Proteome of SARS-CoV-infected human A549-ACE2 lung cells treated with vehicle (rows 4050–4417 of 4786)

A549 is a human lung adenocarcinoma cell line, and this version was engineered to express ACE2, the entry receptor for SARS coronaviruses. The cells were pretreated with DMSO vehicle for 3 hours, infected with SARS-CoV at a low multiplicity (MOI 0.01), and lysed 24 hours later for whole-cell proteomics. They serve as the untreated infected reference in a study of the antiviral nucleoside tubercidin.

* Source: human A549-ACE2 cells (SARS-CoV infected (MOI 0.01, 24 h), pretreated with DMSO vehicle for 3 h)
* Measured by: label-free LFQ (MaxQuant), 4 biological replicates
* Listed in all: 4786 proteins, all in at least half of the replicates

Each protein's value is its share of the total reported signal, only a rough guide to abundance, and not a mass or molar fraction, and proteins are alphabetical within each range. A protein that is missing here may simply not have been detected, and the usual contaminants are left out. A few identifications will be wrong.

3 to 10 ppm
* ABCB10, ATP-binding cassette sub-family B member 10, mitochondrial
* ABCB7, Iron-sulfur clusters transporter ABCB7, mitochondrial
* ABI2, Abl interactor 2
* ACADS, Short-chain specific acyl-CoA dehydrogenase, mitochondrial
* ACP2, Lysosomal acid phosphatase
* ADAM17, Disintegrin and metalloproteinase domain-containing protein 17
* ADO, 2-aminoethanethiol dioxygenase
* AFG2B, ATPase family gene 2 protein homolog B
* AFTPH, Aftiphilin
* AGA, N(4)-(beta-N-acetylglucosaminyl)-L-asparaginase
* AKAP17A, A-kinase anchor protein 17A
* AKT1, RAC-alpha serine/threonine-protein kinase
* AKT1S1, Proline-rich AKT1 substrate 1
* ALG3, Dol-P-Man:Man(5)GlcNAc(2)-PP-Dol alpha-1,3-mannosyltransferase
* ALG8, Dolichyl pyrophosphate Glc1Man9GlcNAc2 alpha-1,3-glucosyltransferase
* ALG9, Alpha-1,2-mannosyltransferase ALG9
* ALKBH5, RNA demethylase ALKBH5
* AMD1, S-adenosylmethionine decarboxylase proenzyme
* AMIGO2, Amphoterin-induced protein 2
* ANAPC2, Anaphase-promoting complex subunit 2
* ANKMY2, Ankyrin repeat and MYND domain-containing protein 2
* ANKRD52, Serine/threonine-protein phosphatase 6 regulatory ankyrin repeat subunit C
* ANKS3, Ankyrin repeat and SAM domain-containing protein 3
* ARFRP1, ADP-ribosylation factor-related protein 1
* ARID2, AT-rich interactive domain-containing protein 2
* ARK2N, Protein ARK2N
* ARMC6, Armadillo repeat-containing protein 6
* ARRB1, Beta-arrestin-1
* ATF7IP, Activating transcription factor 7-interacting protein 1
* ATG4B, Cysteine protease ATG4B
* ATG5, Autophagy protein 5
* ATP5MF, ATP synthase F(0) complex subunit f, mitochondrial
* ATRN, Attractin
* AURKA, Aurora kinase A
* B4GAT1, Beta-1,4-glucuronyltransferase 1
* BBC3, Bcl-2-binding component 3, isoforms 1/2
* BCKDHB, 2-oxoisovalerate dehydrogenase subunit beta, mitochondrial
* BCKDK, Branched-chain alpha-ketoacid dehydrogenase kinase
* BRD7, Bromodomain-containing protein 7
* BUB1B, Mitotic checkpoint serine/threonine-protein kinase BUB1 beta
* BUD13, BUD13 homolog
* C2CD5, C2 domain-containing protein 5
* C5orf22, UPF0489 protein C5orf22
* CAMLG, Guided entry of tail-anchored proteins factor CAMLG
* CAMSAP1, Calmodulin-regulated spectrin-associated protein 1
* CAPN7, Calpain-7
* CARD19, Caspase recruitment domain-containing protein 19
* CASP6, Caspase-6
* CBLL1, E3 ubiquitin-protein ligase Hakai
* CCDC88B, Coiled-coil domain-containing protein 88B
* CDC26, Anaphase-promoting complex subunit CDC26
* CDCA3, Cell division cycle-associated protein 3
* CDH17, Cadherin-17
* CFAP36, Cilia- and flagella-associated protein 36
* CHID1, Chitinase domain-containing protein 1
* CHMP7, Charged multivesicular body protein 7
* CHTF18, Chromosome transmission fidelity protein 18 homolog
* CIC, Protein capicua homolog
* CLDN1, Claudin-1
* CNOT4, CCR4-NOT transcription complex subunit 4
* COG3, Conserved oligomeric Golgi complex subunit 3
* COMMD8, COMM domain-containing protein 8
* COQ6, Ubiquinone biosynthesis monooxygenase COQ6, mitochondrial
* COX11, Cytochrome c oxidase assembly protein COX11, mitochondrial
* CRLF3, Cytokine receptor-like factor 3
* CTTNBP2NL, CTTNBP2 N-terminal-like protein
* CUEDC1, CUE domain-containing protein 1
* CWC22, Pre-mRNA-splicing factor CWC22 homolog
* DAGLB, Diacylglycerol lipase-beta
* DBT, Lipoamide acyltransferase component of branched-chain alpha-keto acid dehydrogenase complex, mitochondrial
* DCDC2, Doublecortin domain-containing protein 2
* DDX28, Probable ATP-dependent RNA helicase DDX28
* DGAT1, Diacylglycerol O-acyltransferase 1
* DHX33, ATP-dependent RNA helicase DHX33
* DIPK2A, Divergent protein kinase domain 2A
* DKK1, Dickkopf-related protein 1
* DLG5, Disks large homolog 5
* DNAJB6, DnaJ homolog subfamily B member 6
* DNAJC12, DnaJ homolog subfamily C member 12
* DPH6, Diphthine--ammonia ligase
* DPP7, Dipeptidyl peptidase 2
* DPYSL4, Dihydropyrimidinase-related protein 4
* EAPP, E2F-associated phosphoprotein
* EBP, 3-beta-hydroxysteroid-Delta(8),Delta(7)-isomerase
* ECD, Protein ecdysoneless homolog
* EED, Polycomb protein EED
* EI24, Etoposide-induced protein 2.4 homolog
* EIF1AD, Probable RNA-binding protein EIF1AD
* ELOVL1, Very long chain fatty acid elongase 1
* ELP2, Elongator complex protein 2
* EPHB4, Ephrin type-B receptor 4
* ERCC4, DNA repair endonuclease XPF
* ERCC5, DNA excision repair protein ERCC-5
* ERF, ETS domain-containing transcription factor ERF
* ERI3, ERI1 exoribonuclease 3
* ERICH5, Glutamate-rich protein 5
* EXD2, Exonuclease 3'-5' domain-containing protein 2
* EXOC2, Exocyst complex component 2
* EXOC3, Exocyst complex component 3
* EXOC6B, Exocyst complex component 6B
* FAM20B, Glycosaminoglycan xylosylkinase
* FAM98C, Protein FAM98C
* FARS2, Phenylalanine--tRNA ligase, mitochondrial
* FBXL18, F-box/LRR-repeat protein 18
* FCHO2, F-BAR domain only protein 2
* FERMT1, Fermitin family homolog 1
* FLRT3, Leucine-rich repeat transmembrane protein FLRT3
* FNDC3A, Fibronectin type-III domain-containing protein 3A
* FOSL2, Fos-related antigen 2
* FTSJ1, tRNA (cytidine(32)/guanosine(34)-2'-O)-methyltransferase
* FYTTD1, UAP56-interacting factor
* GAMT, Guanidinoacetate N-methyltransferase
* GAN, Gigaxonin
* GCDH, Glutaryl-CoA dehydrogenase, mitochondrial
* GCNT3, Beta-1,3-galactosyl-O-glycosyl-glycoprotein beta-1,6-N-acetylglucosaminyltransferase 3
* GCSH, Glycine cleavage system H protein, mitochondrial
* GFER, FAD-linked sulfhydryl oxidase ALR
* GFM2, Ribosome-releasing factor 2, mitochondrial
* GHDC, GH3 domain-containing protein
* GIT2, ARF GTPase-activating protein GIT2
* GPAA1, GPI-anchor transamidase component GPAA1
* GPCPD1, Glycerophosphocholine phosphodiesterase GPCPD1
* GRB14, Growth factor receptor-bound protein 14
* GTPBP6, Putative GTP-binding protein 6
* GULP1, PTB domain-containing engulfment adapter protein 1
* HACL1, 2-hydroxyacyl-CoA lyase 1
* HDGFL3, Hepatoma-derived growth factor-related protein 3
* HDHD3, Haloacid dehalogenase-like hydrolase domain-containing protein 3
* HEATR3, HEAT repeat-containing protein 3
* HEATR5A, HEAT repeat-containing protein 5A
* HMGCR, 3-hydroxy-3-methylglutaryl-coenzyme A reductase
* HMGN5, High mobility group nucleosome-binding domain-containing protein 5
* HPF1, Histone PARylation factor 1
* HTRA2, Serine protease HTRA2, mitochondrial
* IFITM2/IFITM1/IFITM3, Interferon-induced transmembrane protein 2
* IL6ST, Interleukin-6 receptor subunit beta
* IMPACT, Protein IMPACT
* INTS12, Integrator complex subunit 12
* INTS4, Integrator complex subunit 4
* INTS5, Integrator complex subunit 5
* IQSEC2, IQ motif and SEC7 domain-containing protein 2
* IRAK1, Interleukin-1 receptor-associated kinase 1
* JUND, Transcription factor JunD
* KIDINS220, Kinase D-interacting substrate of 220 kDa
* KIF14, Kinesin-like protein KIF14
* KIF16B, Kinesin-like protein KIF16B
* KIF1B, Kinesin-like protein KIF1B
* KIF22, Kinesin-like protein KIF22
* KLC4, Kinesin light chain 4
* KLF16, Krueppel-like factor 16
* KNSTRN, Small kinetochore-associated protein
* LENG9, Leukocyte receptor cluster member 9
* LGALS8, Galectin-8
* LIN54, Protein lin-54 homolog
* LMAN2L, VIP36-like protein
* LOXL2, Lysyl oxidase homolog 2
* LRATD2, Protein LRATD2
* LRP8, Low-density lipoprotein receptor-related protein 8
* LRRC20, Leucine-rich repeat-containing protein 20
* MADD, MAP kinase-activating death domain protein
* MANBAL, Protein MANBAL
* MAP4K4, Mitogen-activated protein kinase kinase kinase kinase 4
* MARK3, MAP/microtubule affinity-regulating kinase 3
* MBLAC2, Acyl-coenzyme A thioesterase MBLAC2
* MCAT, Malonyl-CoA-acyl carrier protein transacylase, mitochondrial
* MED14, Mediator of RNA polymerase II transcription subunit 14
* MED20, Mediator of RNA polymerase II transcription subunit 20
* MED21, Mediator of RNA polymerase II transcription subunit 21
* MED27, Mediator of RNA polymerase II transcription subunit 27
* MEGF9, Multiple epidermal growth factor-like domains protein 9
* MFN2, Mitofusin-2
* MFSD1, Lysosomal dipeptide transporter MFSD1
* MGAT2, Alpha-1,6-mannosyl-glycoprotein 2-beta-N-acetylglucosaminyltransferase
* MGRN1, E3 ubiquitin-protein ligase MGRN1
* MIB1, E3 ubiquitin-protein ligase MIB1
* MICAL2, [F-actin]-monooxygenase MICAL2
* MICAL3, [F-actin]-monooxygenase MICAL3
* MINPP1, Multiple inositol polyphosphate phosphatase 1
* MLST8, Target of rapamycin complex subunit LST8
* MOB2, MOB kinase activator 2
* MOCOS, Molybdenum cofactor sulfurase
* MOCS2, Molybdopterin synthase catalytic subunit
* MPDU1, Mannose-P-dolichol utilization defect 1 protein
* MPHOSPH8, M-phase phosphoprotein 8
* MRC2, C-type mannose receptor 2
* MSRB2, Methionine-R-sulfoxide reductase B2, mitochondrial
* MT-ND1, NADH-ubiquinone oxidoreductase chain 1
* MTFP1, Mitochondrial fission process protein 1
* MTMR9, Myotubularin-related protein 9
* MVB12A, Multivesicular body subunit 12A
* MYL6B, Myosin light chain 6B
* NAGLU, Alpha-N-acetylglucosaminidase
* NARS2, Asparaginyl-tRNA synthetase
* NBAS, NBAS subunit of NRZ tethering complex
* NBR1, Next to BRCA1 gene 1 protein
* NCK1, SH2/SH3 adapter protein NCK1
* NCOA7, Nuclear receptor coactivator 7
* NDC1, Nucleoporin NDC1
* NDUFAF1, Complex I intermediate-associated protein 30, mitochondrial
* NDUFAF5, Arginine-hydroxylase NDUFAF5, mitochondrial
* NDUFB1, NADH dehydrogenase [ubiquinone] 1 beta subcomplex subunit 1
* NECAP1, Adaptin ear-binding coat-associated protein 1
* NEU1, Sialidase-1
* NFATC3, Nuclear factor of activated T-cells, cytoplasmic 3
* NFXL1, NF-X1-type zinc finger protein NFXL1
* NFYB, Nuclear transcription factor Y subunit beta
* NGLY1, Peptide-N(4)-(N-acetyl-beta-glucosaminyl)asparagine amidase
* NME7, Nucleoside diphosphate kinase homolog 7
* NTHL1, Endonuclease III-like protein 1
* NUP42, Nucleoporin NUP42
* NUSAP1, Nucleolar and spindle-associated protein 1
* OCLN, Occludin
* ODR4, Protein odr-4 homolog
* ORC4, Origin recognition complex subunit 4
* OSBPL3, Oxysterol-binding protein-related protein 3
* OSMR, Oncostatin-M-specific receptor subunit beta
* OTUD7B, OTU domain-containing protein 7B
* PANK2, Pantothenate kinase 2, mitochondrial
* PANK4, 4'-phosphopantetheine phosphatase
* PARD6B, Partitioning defective 6 homolog beta
* PARG, Poly(ADP-ribose) glycohydrolase
* PCF11, Pre-mRNA cleavage complex 2 protein Pcf11
* PDCD4, Programmed cell death protein 4
* PDPR, Pyruvate dehydrogenase phosphatase regulatory subunit, mitochondrial
* PFKFB2, 6-phosphofructo-2-kinase/fructose-2,6-bisphosphatase 2
* PI4KA, Phosphatidylinositol 4-kinase alpha
* PIGK, GPI-anchor transamidase
* PIK3C3, Phosphatidylinositol 3-kinase catalytic subunit type 3
* PLD1, Phospholipase D1
* PLEKHA5, Pleckstrin homology domain-containing family A member 5
* PLEKHG3, Pleckstrin homology domain-containing family G member 3
* PMS2, Mismatch repair endonuclease PMS2
* PNKP, Bifunctional polynucleotide phosphatase/kinase
* PODXL, Podocalyxin
* POLR1F, DNA-directed RNA polymerase I subunit RPA43
* POLR2M, DNA-directed RNA polymerase II subunit GRINL1A
* POLR3D, DNA-directed RNA polymerase III subunit RPC4
* POLR3E, DNA-directed RNA polymerase III subunit RPC5
* POU2F1/POU2F2/POU2F3, POU domain, class 2, transcription factor 1
* PPFIBP2, Liprin-beta-2
* PPHLN1, Periphilin-1
* PPOX, Protoporphyrinogen oxidase
* PPWD1, Peptidylprolyl isomerase domain and WD repeat-containing protein 1
* PREPL, Prolyl endopeptidase-like
* PRIM2, DNA primase large subunit
* PRORP, Mitochondrial ribonuclease P catalytic subunit
* PROSER2, Proline and serine-rich protein 2
* PRPF38A, Pre-mRNA-splicing factor 38A
* PRR12, Proline-rich protein 12
* PRUNE1, Exopolyphosphatase PRUNE1
* PSMB8, Proteasome subunit beta type-8
* PSMG2, Proteasome assembly chaperone 2
* PTEN, Phosphatidylinositol 3,4,5-trisphosphate 3-phosphatase and dual-specificity protein phosphatase PTEN
* PTP4A2, Protein tyrosine phosphatase type IVA 2
* PUDP, Pseudouridine-5'-phosphatase
* Q6ZSR9, Uncharacterized protein FLJ45252
* QRICH1, Transcriptional regulator QRICH1
* RABGGTB, Geranylgeranyl transferase type-2 subunit beta
* RAI1, Retinoic acid-induced protein 1
* RALBP1, RalA-binding protein 1
* RAP1A, Ras-related protein Rap-1A
* RAP2C/RAP2A, Ras-related protein Rap-2c
* RASAL2, Ras GTPase-activating protein nGAP
* RB1, Retinoblastoma-associated protein
* RBBP5, Retinoblastoma-binding protein 5
* RBM5, RNA-binding protein 5
* RFX1, MHC class II regulatory factor RFX1
* RHOT1, Mitochondrial Rho GTPase 1
* RIN1, Ras and Rab interactor 1
* RIOK1, Serine/threonine-protein kinase RIO1
* RIPK1, Receptor-interacting serine/threonine-protein kinase 1
* RNF7, RING-box protein 2
* RNGTT, mRNA-capping enzyme
* RPIA, Ribose-5-phosphate isomerase
* RPP14, Ribonuclease P protein subunit p14
* RPRD1A, Regulation of nuclear pre-mRNA domain-containing protein 1A
* RPTOR, Regulatory-associated protein of mTOR
* RTN4RL2, Reticulon-4 receptor-like 2
* SAMD1, Sterile alpha motif domain-containing protein 1
* SARG, Specifically androgen-regulated gene protein
* SCAMP4, Secretory carrier-associated membrane protein 4
* SEPTIN6, Septin-6
* SERINC1, Serine incorporator 1
* SERPINB8, Serpin B8
* SFXN4, Sideroflexin-4
* SH3BP4, SH3 domain-binding protein 4
* SH3D19, SH3 domain-containing protein 19
* SHARPIN, Sharpin
* SHCBP1, SHC SH2 domain-binding protein 1
* SIL1, Nucleotide exchange factor SIL1
* SIRT2, NAD-dependent protein deacetylase sirtuin-2
* SLC12A4, Solute carrier family 12 member 4
* SLC12A7, Solute carrier family 12 member 7
* SLC15A4, Solute carrier family 15 member 4
* SLC16A7, Monocarboxylate transporter 2
* SLC22A3, Solute carrier family 22 member 3
* SLC6A6, Sodium- and chloride-dependent taurine transporter
* SLIT1, Slit homolog 1 protein
* SMDT1, Essential MCU regulator, mitochondrial
* SMIM12, Small integral membrane protein 12
* SMYD3, Histone-lysine N-methyltransferase SMYD3
* SPC24, Kinetochore protein Spc24
* SPC25, Kinetochore protein Spc25
* SPDL1, Protein Spindly
* SPTY2D1, Protein SPT2 homolog
* SRGN, Serglycin
* SSH3, Protein phosphatase Slingshot homolog 3
* STBD1, Starch-binding domain-containing protein 1
* STK32C, Serine/threonine-protein kinase 32C
* TAP2, Antigen peptide transporter 2
* TCF20, Transcription factor 20
* TCP11L1, T-complex protein 11-like protein 1
* TDP1, Tyrosyl-DNA phosphodiesterase 1
* TFCP2, Alpha-globin transcription factor CP2
* THADA, tRNA (32-2'-O)-methyltransferase regulator THADA
* TIMM29, Mitochondrial import inner membrane translocase subunit Tim29
* TIPIN, TIMELESS-interacting protein
* TLE3, Transducin-like enhancer protein 3
* TLE5, TLE family member 5
* TNFRSF10A, Tumor necrosis factor receptor superfamily member 10A
* TNRC6B, Trinucleotide repeat-containing gene 6B protein
* TOM1L2, TOM1-like protein 2
* TPCN1, Two pore channel protein 1
* TRAPPC12, Trafficking protein particle complex subunit 12
* TRAPPC6B, Trafficking protein particle complex subunit 6B
* TRIAP1, TP53-regulated inhibitor of apoptosis 1
* TRIM21, E3 ubiquitin-protein ligase TRIM21
* TSKU, Tsukushi
* TSR3, 18S rRNA aminocarboxypropyltransferase
* TTC38, Tetratricopeptide repeat protein 38
* TTC5, Tetratricopeptide repeat protein 5
* TTK, Dual specificity protein kinase TTK
* TYSND1, Peroxisomal leader peptide-processing protease
* UBE4A, Ubiquitin conjugation factor E4 A
* UBP1, Upstream-binding protein 1
* UBXN6, UBX domain-containing protein 6
* UFSP2, Ufm1-specific protease 2
* UHRF2, E3 ubiquitin-protein ligase UHRF2
* UIMC1, BRCA1-A complex subunit RAP80
* UMAD1, UBAP1-MVB12-associated (UMA)-domain containing protein 1
* UPF2, Regulator of nonsense transcripts 2
* USP11, Ubiquitin carboxyl-terminal hydrolase 11
* USP16, Ubiquitin carboxyl-terminal hydrolase 16
* USP32, Ubiquitin carboxyl-terminal hydrolase 32
* USP48, Ubiquitin carboxyl-terminal hydrolase 48
* VAMP2, Vesicle-associated membrane protein 2
* VMA21, Vacuolar ATPase assembly integral membrane protein VMA21
* VPS26C, Vacuolar protein sorting-associated protein 26C
* VPS36, Vacuolar protein-sorting-associated protein 36
* WDFY1, WD repeat and FYVE domain-containing protein 1
* WDR13, WD repeat-containing protein 13
* WDR26, WD repeat-containing protein 26
* WDR3, WD repeat-containing protein 3
* WDR48, WD repeat-containing protein 48
* WRNIP1, ATPase WRNIP1
* WWC1, Protein KIBRA
* YIPF3, Protein YIPF3
* YPEL5, Protein yippee-like 5
* ZC3H7B, Zinc finger CCCH domain-containing protein 7B
* ZCCHC3, Zinc finger CCHC domain-containing protein 3
* ZFAND5, AN1-type zinc finger protein 5
* ZFP36L1, mRNA decay activator protein ZFP36L1
* ZFYVE19, Abscission/NoCut checkpoint regulator
* ZFYVE27, Protrudin
* ZMAT2, Zinc finger matrin-type protein 2
* ZMYND11, Zinc finger MYND domain-containing protein 11
* ZNF330, Zinc finger protein 330
* ZNF574, Zinc finger protein 574